Title: Hydroxyacyl-CoA dehydrogenase (HADH) in Oryctolagus cuniculus [G1T726]

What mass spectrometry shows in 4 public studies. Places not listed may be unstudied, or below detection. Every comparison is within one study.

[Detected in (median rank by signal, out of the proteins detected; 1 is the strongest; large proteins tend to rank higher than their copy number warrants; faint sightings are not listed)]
liver; no. 51 of 800 (3 studies, 38 to 64)
liver (Oryctolagus cuniculus with Rabbit haemorrhagic disease virus); no. 69 of 1200 (1 study)
heart left ventricle; no. 150 of 4300 (1 study)